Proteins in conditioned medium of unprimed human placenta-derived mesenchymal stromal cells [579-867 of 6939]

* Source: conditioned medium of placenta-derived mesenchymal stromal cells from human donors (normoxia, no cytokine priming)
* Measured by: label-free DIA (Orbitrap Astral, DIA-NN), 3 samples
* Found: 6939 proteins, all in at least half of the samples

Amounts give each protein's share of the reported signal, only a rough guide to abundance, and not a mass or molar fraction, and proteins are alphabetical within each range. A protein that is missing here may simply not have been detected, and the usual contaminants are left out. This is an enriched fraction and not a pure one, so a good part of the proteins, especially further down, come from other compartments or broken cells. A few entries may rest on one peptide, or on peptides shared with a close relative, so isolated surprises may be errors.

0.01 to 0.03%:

| Gene name | Protein id | Name | Usual location |
| --- | --- | --- | --- |
| AARS1 | P49588 | Alanine--tRNA ligase, cytoplasmic | cytoplasm and nucleus |
| ACO1 | P21399 | Cytoplasmic aconitate hydratase | cytoplasm and cytosol |
| ACOT7 | O00154 | Cytosolic acyl coenzyme A thioester hydrolase | cytoplasm and cytosol |
| ACTR1A | P61163 | Alpha-centractin | cytoplasm and cytoskeleton |
| ADD3 | Q9UEY8 | Gamma-adducin | cytoplasm and cytoskeleton |
| AEBP1 | Q8IUX7 | Adipocyte enhancer-binding protein 1 | secreted and cytoplasm |
| AHCY | P23526 | Adenosylhomocysteinase | cytoplasm and melanosome |
| AHCYL1 | O43865 | S-adenosylhomocysteine hydrolase-like protein 1 | endoplasmic reticulum and cytoplasm |
| AHSA1 | O95433 | Activator of 90 kDa heat shock protein ATPase homolog 1 | cytoplasm and cytosol |
| AKR1A1 | P14550 | Aldo-keto reductase family 1 member A1 | cytoplasm and cytosol |
| ALCAM | Q13740 | CD166 antigen | cell membrane and cell projection |
| ANGPTL4 | Q9BY76 | Angiopoietin-related protein 4 | secreted and extracellular space |
| ANKRD30A | Q9BXX3 | Ankyrin repeat domain-containing protein 30A |  |
| AP2B1 | P63010 | AP-2 complex subunit beta | cell membrane and membrane |
| AP2M1 | Q96CW1 | AP-2 complex subunit mu | cell membrane and membrane |
| AP2S1 | P53680 | AP-2 complex subunit sigma | cell membrane and membrane |
| AP3M1 | Q9Y2T2 | AP-3 complex subunit mu-1 | Golgi and cytoplasmic vesicle membrane |
| APMAP | Q9HDC9 | Adipocyte plasma membrane-associated protein | membrane |
| APRT | P07741 | Adenine phosphoribosyltransferase | cytoplasm |
| ARCN1 | P48444 | Coatomer subunit delta | cytoplasm and Golgi |
| ARPC1A | Q92747 | Actin-related protein 2/3 complex subunit 1A | cytoplasm and cytoskeleton |
| ARPC5L | Q9BPX5 | Actin-related protein 2/3 complex subunit 5-like protein | cytoplasm and cytoskeleton |
| ATIC | P31939 | Bifunctional purine biosynthesis protein ATIC | cytoplasm and cytosol |
| ATP1A1 | P05023 | Sodium/potassium-transporting ATPase subunit alpha-1 | cell membrane and basolateral cell membrane |
| ATP1B3 | P54709 | Sodium/potassium-transporting ATPase subunit beta-3 | apical cell membrane and basolateral cell membrane |
| ATP6AP2 | O75787 | Renin receptor | endoplasmic reticulum and lysosome |
| BASP1 | P80723 | Brain acid soluble protein 1 | cell membrane and cell projection |
| BLMH | Q13867 | Bleomycin hydrolase | cytoplasm and cytoplasmic granule |
| BTF3 | P20290 | Transcription factor BTF3 | cytoplasm and nucleus |
| C4A | P0C0L4 | Complement C4-A | secreted and synapse |
| CACYBP | Q9HB71 | Calcyclin-binding protein | nucleus and cytoplasm |
| CAPN2 | P17655 | Calpain-2 catalytic subunit | cytoplasm and cell membrane |
| CAPZA2 | P47755 | F-actin-capping protein subunit alpha-2 |  |
| CAVIN1 | Q6NZI2 | Caveolae-associated protein 1 | membrane and caveola |
| CBR1 | P16152 | Carbonyl reductase [NADPH] 1 | cytoplasm |
| CBX3 | Q13185 | Chromobox protein homolog 3 | nucleus |
| CDC42 | P60953 | Cell division control protein 42 homolog | cell membrane and cytoplasm |
| CFH | P08603 | Complement factor H | secreted |
| CFL2 | Q9Y281 | Cofilin-2 | nucleus and cytoplasm |
| CHID1 | Q9BWS9 | Chitinase domain-containing protein 1 | secreted and lysosome |
| CLN5 | O75503 | Bis(monoacylglycero)phosphate synthase CLN5 | lysosome and membrane |
| CLNS1A | P54105 | Methylosome subunit pICln | cytoplasm and cytosol |
| CLTA | P09496 | Clathrin light chain A | cytoplasmic vesicle membrane and membrane |
| CMPK1 | P30085 | UMP-CMP kinase | nucleus and cytoplasm |
| CNN3 | Q15417 | Calponin-3 |  |
| COG8 | Q96MW5 | Conserved oligomeric Golgi complex subunit 8 | Golgi |
| COL11A1 | P12107 | Collagen alpha-1(XI) chain | secreted and extracellular space |
| COPA | P53621 | Coatomer subunit alpha | cytoplasm and Golgi |
| COPB2 | P35606 | Coatomer subunit beta' | cytoplasm and cytosol |
| COPZ1 | P61923 | Coatomer subunit zeta-1 | cytoplasm and Golgi |
| CRTAP | O75718 | Cartilage-associated protein | secreted and extracellular space |
| CRYZ | Q08257 | Quinone oxidoreductase | cytoplasm |
| CSPG4 | Q6UVK1 | Chondroitin sulfate proteoglycan 4 | cell membrane and apical cell membrane |
| CTNNB1 | P35222 | Catenin beta-1 | cytoplasm and nucleus |
| CTSZ | Q9UBR2 | Cathepsin Z | lysosome |
| CZIB | Q9NWV4 | CXXC motif containing zinc binding protein |  |
| DARS1 | P14868 | Aspartate--tRNA ligase, cytoplasmic | cytoplasm and cytosol |
| DBN1 | Q16643 | Drebrin | cytoplasm and cell projection |
| DDB1 | Q16531 | DNA damage-binding protein 1 | cytoplasm and nucleus |
| DDT | P30046 | D-dopachrome decarboxylase | cytoplasm |
| DDX39B | Q13838 | Spliceosome RNA helicase DDX39B | nucleus and cytoplasm |
| DKK1 | O94907 | Dickkopf-related protein 1 | secreted |
| DPP4 | P27487 | Dipeptidyl peptidase 4 | secreted and cell membrane |
| DYNLL1 | P63167 | Dynein light chain 1, cytoplasmic | cytoplasm and cytoskeleton |
| EFEMP1 | Q12805 | EGF-containing fibulin-like extracellular matrix protein 1 | secreted and extracellular space |
| EFHD2 | Q96C19 | EF-hand domain-containing protein D2 | membrane raft |
| EIF2S1 | P05198 | Eukaryotic translation initiation factor 2 subunit 1 | cytoplasm and stress granule |
| EIF3A | Q14152 | Eukaryotic translation initiation factor 3 subunit A | cytoplasm |
| EIF3B | P55884 | Eukaryotic translation initiation factor 3 subunit B | cytoplasm and stress granule |
| EIF3C | Q99613 | Eukaryotic translation initiation factor 3 subunit C | cytoplasm |
| EIF3F | O00303 | Eukaryotic translation initiation factor 3 subunit F | cytoplasm |
| EIF4B | P23588 | Eukaryotic translation initiation factor 4B |  |
| ELOC | Q15369 | Elongin-C | nucleus |
| ERP29 | P30040 | Endoplasmic reticulum resident protein 29 | endoplasmic reticulum and melanosome |
| ETF1 | P62495 | Eukaryotic peptide chain release factor subunit 1 | cytoplasm |
| EXT2 | Q93063 | Exostosin-2 | Golgi and endoplasmic reticulum |
| FAM98B | Q52LJ0 | Protein FAM98B | nucleus and cytoplasm |
| FASN | P49327 | Fatty acid synthase | cytoplasm and melanosome |
| FBN2 | P35556 | Fibrillin-2 | secreted and extracellular space |
| FDPS | P14324 | Farnesyl pyrophosphate synthase | cytoplasm |
| FH | P07954 | Fumarate hydratase, mitochondrial | mitochondrion and cytoplasm |
| FKBP1A | P62942 | Peptidyl-prolyl cis-trans isomerase FKBP1A | cytoplasm and cytosol |
| FKBP4 | Q02790 | Peptidyl-prolyl cis-trans isomerase FKBP4 | cytoplasm and cytosol |
| FLT1 | P17948 | Vascular endothelial growth factor receptor 1 | cell membrane and endosome |
| GALNT2 | Q10471 | Polypeptide N-acetylgalactosaminyltransferase 2 | Golgi and secreted |
| GLA | P06280 | Alpha-galactosidase A | lysosome |
| GLOD4 | Q9HC38 | Glyoxalase domain-containing protein 4 | mitochondrion |
| GLRX | P35754 | Glutaredoxin-1 | cytoplasm |
| GLRX3 | O76003 | Glutaredoxin-3 | cytoplasm and cytosol |
| GM2A | P17900 | Ganglioside GM2 activator | lysosome |
| GMFB | P60983 | Glia maturation factor beta |  |
| GNB2 | P62879 | Guanine nucleotide-binding protein G(I)/G(S)/G(T) subunit beta-2 | cytoplasm and perinuclear region |
| GNG12 | Q9UBI6 | Guanine nucleotide-binding protein G(I)/G(S)/G(O) subunit gamma-12 | cell membrane |
| GOLM1 | Q8NBJ4 | Golgi membrane protein 1 | Golgi |
| GOT1 | P17174 | Aspartate aminotransferase, cytoplasmic | cytoplasm |
| GSS | P48637 | Glutathione synthetase |  |
| GSTM2 | P28161 | Glutathione S-transferase Mu 2 | cytoplasm |
| HAS1 | Q92839 | Hyaluronan synthase 1 | membrane |
| HDGF | P51858 | Hepatoma-derived growth factor | nucleus and cytoplasm |
| HDLBP | Q00341 | Vigilin | cytoplasm and nucleus |
| HEXA | P06865 | Beta-hexosaminidase subunit alpha | lysosome |
| HINT1 | P49773 | Adenosine 5'-monophosphoramidase HINT1 | cytoplasm and nucleus |
| HIP1 | O00291 | Huntingtin-interacting protein 1 | cytoplasm and nucleus |
| HLA-A | P04439 | HLA class I histocompatibility antigen, A alpha chain | cell membrane and endoplasmic reticulum |
| HMGB3 | O15347 | High mobility group protein B3 | nucleus and chromosome |
| HNRNPH3 | P31942 | Heterogeneous nuclear ribonucleoprotein H3 | nucleus |
| HNRNPM | P52272 | Heterogeneous nuclear ribonucleoprotein M | nucleus and nucleolus |
| HNRNPU | Q00839 | Heterogeneous nuclear ribonucleoprotein U | nucleus and chromosome |
| HSPA13 | P48723 | Heat shock 70 kDa protein 13 | microsome and endoplasmic reticulum |
| HSPA1A/HSPA1B | P0DMV8 | Heat shock 70 kDa protein 1A | cytoplasm and nucleus |
| HSPA6 | P17066 | Heat shock 70 kDa protein 6 |  |
| HYOU1 | Q9Y4L1 | Hypoxia up-regulated protein 1 | endoplasmic reticulum |
| ILF3 | Q12906 | Interleukin enhancer-binding factor 3 | nucleus and nucleolus |
| IPO7 | O95373 | Importin-7 | cytoplasm and nucleus |
| ISG15 | P05161 | Ubiquitin-like protein ISG15 | cytoplasm and secreted |
| ISLR | O14498 | Immunoglobulin superfamily containing leucine-rich repeat protein | secreted |
| ITGA5 | P08648 | Integrin alpha-5 | cell membrane and cell junction |
| ITGAV | P06756 | Integrin alpha-V | cell membrane and cell junction |
| ITGBL1 | O95965 | Integrin beta-like protein 1 | secreted |
| JCHAIN | P01591 | Immunoglobulin J chain | secreted |
| JUP | P14923 | Junction plakoglobin | cell junction and adherens junction |
| KHDRBS1 | Q07666 | KH domain-containing, RNA-binding, signal transduction-associated protein 1 | nucleus and cytoplasm |
| KIF5B | P33176 | Kinesin-1 heavy chain | cytoplasm and cytoskeleton |
| LAMA2 | P24043 | Laminin subunit alpha-2 | secreted and extracellular space |
| LAMC2 | Q13753 | Laminin subunit gamma-2 | secreted and extracellular space |
| LAMP1 | P11279 | Lysosome-associated membrane glycoprotein 1 | lysosome and endosome membrane |
| LARS1 | Q9P2J5 | Leucine--tRNA ligase, cytoplasmic | cytoplasm |
| LIF | P15018 | Leukemia inhibitory factor | secreted |
| LRP1 | Q07954 | Prolow-density lipoprotein receptor-related protein 1 | cell membrane and membrane |
| LRRC17 | Q8N6Y2 | Leucine-rich repeat-containing protein 17 | secreted and extracellular space |
| LXN | Q9BS40 | Latexin | cytoplasm |
| MACF1 | Q9UPN3 | Microtubule-actin cross-linking factor 1, isoforms 1/2/3/4/5 | cytoplasm and cytoskeleton |
| MAP1LC3B2/MAP1LC3B | A6NCE7 | Microtubule-associated protein 1 light chain 3 beta 2 | cytoplasmic vesicle and autophagosome membrane |
| MAP4 | P27816 | Microtubule-associated protein 4 | cytoplasm and cytoskeleton |
| MAPK15 | Q8TD08 | Mitogen-activated protein kinase 15 | cytoplasm and cytoskeleton |
| MARCKS | P29966 | Myristoylated alanine-rich C-kinase substrate | cell membrane and cytoplasm |
| MATN2 | O00339 | Matrilin-2 | secreted |
| MINPP1 | Q9UNW1 | Multiple inositol polyphosphate phosphatase 1 | endoplasmic reticulum and secreted |
| MTREX | P42285 | Exosome RNA helicase MTR4 | nucleus and nucleoplasm |
| NAP1L4 | Q99733 | Nucleosome assembly protein 1-like 4 | nucleus and cytoplasm |
| NBL1 | P41271 | Neuroblastoma suppressor of tumorigenicity 1 | secreted |
| NCBP1 | Q09161 | Nuclear cap-binding protein subunit 1 | nucleus and cytoplasm |
| NCK1 | P16333 | SH2/SH3 adapter protein NCK1 | cytoplasm and endoplasmic reticulum |
| NEDD8 | Q15843 | Ubiquitin-like protein NEDD8 | nucleus |
| NEFM | P07197 | Neurofilament medium polypeptide | cytoplasm and cytoskeleton |
| NONO | Q15233 | Non-POU domain-containing octamer-binding protein | nucleus and nucleolus |
| NPC2 | P61916 | NPC intracellular cholesterol transporter 2 | secreted and endoplasmic reticulum |
| NPTN | Q9Y639 | Neuroplastin | cell membrane and postsynaptic density |
| NPTX1 | Q15818 | Neuronal pentraxin-1 | secreted and cytoplasmic vesicle |
| NRP2 | O60462 | Neuropilin-2 | membrane and secreted |
| NUCB2 | P80303 | Nucleobindin-2 | Golgi and membrane |
| NUDC | Q9Y266 | Nuclear migration protein nudC | cytoplasm and cytoskeleton |
| NUDT5 | Q9UKK9 | ADP-sugar pyrophosphatase | nucleus |
| OMD | Q99983 | Osteomodulin | secreted and extracellular space |
| OTUB1 | Q96FW1 | Ubiquitin thioesterase OTUB1 | cytoplasm |
| P0DOX8 | P0DOX8 | Immunoglobulin lambda-1 light chain | secreted and cell membrane |
| P3H1 | Q32P28 | Prolyl 3-hydroxylase 1 | endoplasmic reticulum and secreted |
| PA2G4 | Q9UQ80 | Proliferation-associated protein 2G4 | cytoplasm and nucleus |
| PAICS | P22234 | Bifunctional phosphoribosylaminoimidazole carboxylase/phosphoribosylaminoimidazole succinocarboxamide synthetase |  |
| PAM | P19021 | Peptidyl-glycine alpha-amidating monooxygenase | cytoplasmic vesicle and secretory vesicle membrane |
| PAMR1 | Q6UXH9 | Inactive serine protease PAMR1 | secreted |
| PARVA | Q9NVD7 | Alpha-parvin | cell junction and focal adhesion |
| PCMT1 | P22061 | Protein-L-isoaspartate(D-aspartate) O-methyltransferase | cytoplasm and cytosol |
| PDAP1 | Q13442 | 28 kDa heat- and acid-stable phosphoprotein |  |
| PDCD1LG2 | Q9BQ51 | Programmed cell death 1 ligand 2 | secreted and endomembrane system |
| PDCD5 | O14737 | Programmed cell death protein 5 |  |
| PDCD6IP | Q8WUM4 | Programmed cell death 6-interacting protein | cytoplasm and cytosol |
| PFDN2 | Q9UHV9 | Prefoldin subunit 2 | nucleus and cytoplasm |
| PFDN6 | O15212 | Prefoldin subunit 6 |  |
| PGLS | O95336 | 6-phosphogluconolactonase | cytoplasm |
| PGM1 | P36871 | Phosphoglucomutase-1 | cytoplasm |
| PGM3 | O95394 | Phosphoacetylglucosamine mutase |  |
| PGRMC1 | O00264 | Membrane-associated progesterone receptor component 1 | microsome membrane and smooth endoplasmic reticulum membrane |
| PHB1 | P35232 | Prohibitin 1 | mitochondrion and nucleus |
| PITPNB | P48739 | Phosphatidylinositol transfer protein beta isoform | Golgi and endoplasmic reticulum |
| PLGRKT | Q9HBL7 | Plasminogen receptor (KT) | cell membrane |
| PLIN3 | O60664 | Perilipin-3 | lipid droplet and endosome membrane |
| POLD1 | P28340 | DNA polymerase delta catalytic subunit | nucleus |
| PPARD | Q03181 | Peroxisome proliferator-activated receptor delta | nucleus |
| PPP2CB | P62714 | Serine/threonine-protein phosphatase 2A catalytic subunit beta isoform | cytoplasm and nucleus |
| PPP2R1A | P30153 | Serine/threonine-protein phosphatase 2A 65 kDa regulatory subunit A alpha isoform | cytoplasm and nucleus |
| PRDX4 | Q13162 | Peroxiredoxin-4 | cytoplasm and endoplasmic reticulum |
| PRKAR1A | P10644 | cAMP-dependent protein kinase type I-alpha regulatory subunit | cell membrane |
| PSAT1 | Q9Y617 | Phosphoserine aminotransferase |  |
| PSG3 | Q16557 | Pregnancy-specific beta-1-glycoprotein 3 | secreted |
| PSMB2 | P49721 | Proteasome subunit beta type-2 | cytoplasm and nucleus |
| PSMB4 | P28070 | Proteasome subunit beta type-4 | cytoplasm and nucleus |
| PSMB7 | Q99436 | Proteasome subunit beta type-7 | cytoplasm and nucleus |
| PSMC1 | P62191 | 26S proteasome regulatory subunit 4 | cytoplasm and nucleus |
| PSMC2 | P35998 | 26S proteasome regulatory subunit 7 | cytoplasm |
| PSMD12 | O00232 | 26S proteasome non-ATPase regulatory subunit 12 |  |
| PSMD7 | P51665 | 26S proteasome non-ATPase regulatory subunit 7 |  |
| PSMF1 | Q92530 | Proteasome inhibitor PI31 subunit | cytoplasm and endoplasmic reticulum |
| PTGR1 | Q14914 | Prostaglandin reductase 1 | cytoplasm |
| PTK7 | Q13308 | Inactive tyrosine-protein kinase 7 | membrane and cell junction |
| PTMS | P20962 | Parathymosin |  |
| PTPRS | Q13332 | Receptor-type tyrosine-protein phosphatase S | cell membrane and cell projection |
| PVR | P15151 | Poliovirus receptor | cell membrane and secreted |
| PYGB | P11216 | Glycogen phosphorylase, brain form |  |
| RAB11B | Q15907 | Ras-related protein Rab-11B | recycling endosome membrane and cytoplasmic vesicle |
| RAB7A | P51149 | Ras-related protein Rab-7a | cytoplasmic vesicle and phagosome membrane |
| RAC1 | P63000 | Ras-related C3 botulinum toxin substrate 1 | cell membrane and melanosome |
| RAD23B | P54727 | UV excision repair protein RAD23 homolog B | nucleus and cytoplasm |
| RAPH1 | Q70E73 | Ras-associated and pleckstrin homology domains-containing protein 1 | cell membrane and cell projection |
| RARRES1 | P49788 | Retinoic acid receptor responder protein 1 | membrane and secreted |
| RARS1 | P54136 | Arginine--tRNA ligase, cytoplasmic | cytoplasm and cytosol |
| REXO2 | Q9Y3B8 | Oligoribonuclease, mitochondrial | mitochondrion and cytoplasm |
| RHOB | P62745 | Rho-related GTP-binding protein RhoB | late endosome membrane and cell membrane |
| RHOG | P84095 | Rho-related GTP-binding protein RhoG | cell membrane |
| RPL10 | P27635 | Large ribosomal subunit protein uL16 | cytoplasm |
| RPL13A | P40429 | Large ribosomal subunit protein uL13 | cytoplasm |
| RPL19 | P84098 | Large ribosomal subunit protein eL19 | cytoplasm |
| RPL22 | P35268 | Large ribosomal subunit protein eL22 | cytoplasm |
| RPL26 | P61254 | Large ribosomal subunit protein uL24 | cytoplasm |
| RPL28 | P46779 | Large ribosomal subunit protein eL28 | cytoplasm |
| RPL35 | P42766 | Large ribosomal subunit protein uL29 | cytoplasm |
| RPL8 | P62917 | Large ribosomal subunit protein uL2 | cytoplasm |
| RPL9 | P32969 | Large ribosomal subunit protein uL6 | cytoplasm |
| RPS13 | P62277 | Small ribosomal subunit protein uS15 | cytoplasm and nucleus |
| RPS15A | P62244 | Small ribosomal subunit protein uS8 | cytoplasm and nucleus |
| RPS21 | P63220 | Small ribosomal subunit protein eS21 | cytoplasm and cytosol |
| RPS24 | P62847 | Small ribosomal subunit protein eS24 | cytoplasm and nucleus |
| RPS6 | P62753 | Small ribosomal subunit protein eS6 | cytoplasm and nucleus |
| RPS7 | P62081 | Small ribosomal subunit protein eS7 | cytoplasm and cytoskeleton |
| RSU1 | Q15404 | Ras suppressor protein 1 |  |
| S100A16 | Q96FQ6 | Protein S100-A16 | nucleus and nucleolus |
| SBDS | Q9Y3A5 | Ribosome maturation protein SBDS | cytoplasm and nucleus |
| SCP2 | P22307 | Sterol carrier protein 2 | peroxisome and cytoplasm |
| SDC4 | P31431 | Syndecan-4 | membrane and secreted |
| SEC22B | O75396 | Vesicle-trafficking protein SEC22b | endoplasmic reticulum and Golgi |
| SEC24D | O94855 | Protein transport protein Sec24D | cytoplasmic vesicle and copii-coated vesicle membrane |
| SEC31A | O94979 | Protein transport protein Sec31A | cytoplasm and cytoplasmic vesicle |
| SERPING1 | P05155 | Plasma protease C1 inhibitor | secreted |
| SET | Q01105 | Protein SET | cytoplasm and cytosol |
| SFPQ | P23246 | Splicing factor, proline- and glutamine-rich | nucleus and cytoplasm |
| SFRP1 | Q8N474 | Secreted frizzled-related protein 1 | secreted |
| SH3BGRL | O75368 | Adapter SH3BGRL | cytoplasm and cytosol |
| SH3KBP1 | Q96B97 | SH3 domain-containing kinase-binding protein 1 | cytoplasm and cytoskeleton |
| SIL1 | Q9H173 | Nucleotide exchange factor SIL1 | endoplasmic reticulum |
| SLC1A5 | Q15758 | Neutral amino acid transporter B(0) | cell membrane and melanosome |
| SLC25A3 | Q00325 | Solute carrier family 25 member 3 | mitochondrion |
| SNRPD3 | P62318 | Small nuclear ribonucleoprotein Sm D3 | cytoplasm and cytosol |
| SNRPF | P62306 | Small nuclear ribonucleoprotein F | cytoplasm and cytosol |
| SNRPGP15/SNRPG | A8MWD9 | Putative small nuclear ribonucleoprotein G-like protein 15 | nucleus |
| SOD2 | P04179 | Superoxide dismutase [Mn], mitochondrial | mitochondrion |
| SRI | P30626 | Sorcin | cytoplasm and sarcoplasmic reticulum membrane |
| SRM | P19623 | Spermidine synthase |  |
| SRP9 | P49458 | Signal recognition particle 9 kDa protein | cytoplasm |
| SRRT | Q9BXP5 | Serrate RNA effector molecule homolog | nucleus and nucleoplasm |
| SRSF1 | Q07955 | Serine/arginine-rich splicing factor 1 | cytoplasm and nucleus |
| SRSF2 | Q01130 | Serine/arginine-rich splicing factor 2 | nucleus and nucleoplasm |
| SSB | P05455 | Lupus La protein | nucleus |
| SSR1 | P43307 | Translocon-associated protein subunit alpha | endoplasmic reticulum |
| STOM | P27105 | Stomatin | cell membrane and cytoplasm |
| STRAP | Q9Y3F4 | Serine-threonine kinase receptor-associated protein | cytoplasm and nucleus |
| SURF4 | O15260 | Surfeit locus protein 4 | endoplasmic reticulum and Golgi |
| SVEP1 | Q4LDE5 | Sushi, von Willebrand factor type A, EGF and pentraxin domain-containing protein 1 | secreted and nucleus |
| TAF15 | Q92804 | TATA-binding protein-associated factor 2N | nucleus and cytoplasm |
| TARS1 | P26639 | Threonine--tRNA ligase 1, cytoplasmic | cytoplasm |
| TFG | Q92734 | Protein TFG | endoplasmic reticulum |
| TFRC | P02786 | Transferrin receptor protein 1 | cell membrane and melanosome |
| THBS3 | P49746 | Thrombospondin-3 |  |
| TMED9 | Q9BVK6 | Transmembrane emp24 domain-containing protein 9 | endoplasmic reticulum and Golgi |
| TNFAIP6 | P98066 | Tumor necrosis factor-inducible gene 6 protein | secreted |
| TNPO1 | Q92973 | Transportin-1 | cytoplasm and nucleus |
| TPD52L2 | O43399 | Tumor protein D54 |  |
| TPP2 | P29144 | Tripeptidyl-peptidase 2 | cytoplasm and nucleus |
| TPST1 | O60507 | Protein-tyrosine sulfotransferase 1 | Golgi |
| TUBB1 | Q9H4B7 | Tubulin beta-1 chain | cytoplasm and cytoskeleton |
| TWF1 | Q12792 | Twinfilin-1 | cytoplasm and cytoskeleton |
| TWF2 | Q6IBS0 | Twinfilin-2 | cytoplasm and cytoskeleton |
| TXNL1 | O43396 | Thioredoxin-like protein 1 | cytoplasm and nucleus |
| U2AF2 | P26368 | Splicing factor U2AF 65 kDa subunit | nucleus |
| UBE2D3 | P61077 | Ubiquitin-conjugating enzyme E2 D3 | cell membrane and endosome membrane |
| UBE2L3 | P68036 | Ubiquitin-conjugating enzyme E2 L3 | nucleus and cytoplasm |
| UFM1 | P61960 | Ubiquitin-fold modifier 1 | nucleus and cytoplasm |
| UGDH | O60701 | UDP-glucose 6-dehydrogenase |  |
| UQCRC2 | P22695 | Cytochrome b-c1 complex subunit 2, mitochondrial | mitochondrion |
| UROD | P06132 | Uroporphyrinogen decarboxylase | cytoplasm and cytosol |
| USP14 | P54578 | Ubiquitin carboxyl-terminal hydrolase 14 | cytoplasm and cell membrane |
| VARS1 | P26640 | Valine--tRNA ligase |  |
| VBP1 | P61758 | Prefoldin subunit 3 | cytoplasm and nucleus |
| VCAM1 | P19320 | Vascular cell adhesion protein 1 | cell membrane and secreted |
| VPS35 | Q96QK1 | Vacuolar protein sorting-associated protein 35 | cytoplasm and membrane |
| WARS1 | P23381 | Tryptophan--tRNA ligase, cytoplasmic | cytoplasm |
| XPNPEP1 | Q9NQW7 | Xaa-Pro aminopeptidase 1 | cytoplasm and cytosol |
| XRCC5 | P13010 | X-ray repair cross-complementing protein 5 | nucleus and nucleolus |
| XRCC6 | P12956 | X-ray repair cross-complementing protein 6 | nucleus and chromosome |
| XYLT1 | Q86Y38 | Xylosyltransferase 1 | Golgi and secreted |